**TBC1 domain family member 10B (TBC1D10B) in Sus scrofa**

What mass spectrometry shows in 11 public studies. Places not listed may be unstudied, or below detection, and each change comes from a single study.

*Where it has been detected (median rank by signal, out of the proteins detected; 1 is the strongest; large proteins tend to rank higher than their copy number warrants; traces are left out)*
  lung: rank 1200 of 2800 (2 studies, 630 to 1800)
  caudate nucleus: rank 2300 of 5100 (1 study)
  cerebral cortex: rank 2500 of 4600 (1 study)
  right atrium: rank 2700 of 5200 (1 study)
  anterior pituitary cells: rank 3200 of 6400 (1 study)
  right ventricle: rank 2900 of 5000 (1 study)
  left ventricle: rank 3000 of 5000 (1 study)
  pancreas: rank 3500 of 6900 (1 study)
  left atrium: rank 3100 of 5200 (1 study)
  liver: rank 3300 of 5600 (1 study)
  longissimus dorsi muscle: rank 3400 of 5100 (1 study)
  pancreatic ductal organoids: rank 4900 of 8300 (1 study)
  lung: rank 4200 of 6100 (1 study)

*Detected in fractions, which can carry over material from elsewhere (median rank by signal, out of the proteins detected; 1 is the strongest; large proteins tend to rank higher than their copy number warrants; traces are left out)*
  seminal plasma, extracellular vesicles: rank 210 of 1800 (1 study)

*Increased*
  6 months vs 0 months old, small-body Lijiang pigs [longissimus dorsi muscle of small-body Lijiang pigs]: 1.6-fold (n=3)